## Arabidopsis thaliana NUP133 (Nuclear pore complex protein NUP133)

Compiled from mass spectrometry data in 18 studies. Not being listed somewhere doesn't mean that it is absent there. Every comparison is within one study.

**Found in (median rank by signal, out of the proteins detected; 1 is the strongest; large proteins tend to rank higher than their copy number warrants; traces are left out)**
embryo — no. 1100 of 1900 (1 study)
cell suspension culture — no. 2300 of 4800 (1 study)
mature pollen — no. 2200 of 3700 (1 study)
shoot — no. 2300 of 4100 (2 studies)
root — no. 3100 of 5700 (4 studies, 990 to 4200)
seed — no. 3800 of 7800 (1 study)
seedling — no. 3600 of 6000 (4 studies, 2300 to 4100)
whole plant — no. 7000 of 10000 (1 study)

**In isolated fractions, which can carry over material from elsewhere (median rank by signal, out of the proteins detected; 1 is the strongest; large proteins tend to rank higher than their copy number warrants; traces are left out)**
leaf nuclei, nuclear extract — no. 79 of 1600 (1 study)
inflorescence, nuclei-enriched extract — no. 450 of 3200 (1 study)

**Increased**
Arabidopsis thaliana Col-0 plants | nitrogen starvation vs control with nitrogen | 1.9x (n=4)

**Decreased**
seeds of Arabidopsis thaliana accession Cvi-0 | imbibed (48 h) vs after-ripened seeds, monosomal fraction | 3.9x (n=3)

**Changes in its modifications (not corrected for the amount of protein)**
S28 and/or T31 phosphorylation (F4IGA5): Arabidopsis thaliana suspension cell cultures | phosphite vs phosphate-starved | 7.2x higher (n=3)